# aroC (chorismate synthase), Enterococcus faecalis [lcl]

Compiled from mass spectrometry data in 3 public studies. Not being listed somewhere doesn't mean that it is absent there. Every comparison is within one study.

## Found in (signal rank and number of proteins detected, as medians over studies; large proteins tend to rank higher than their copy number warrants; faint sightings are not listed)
cultured cells | rank 380 of 1700 (3 studies, 150 to 700)

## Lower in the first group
Enterococcus faecalis OG1RF cultures in BHI broth | 4 h vs 1 h after dilution into fresh BHI | 2.1x (n=3)
Enterococcus faecalis OG1RF cultures in BHI broth | 6 h vs 1 h after dilution into fresh BHI | 1.4x (n=3)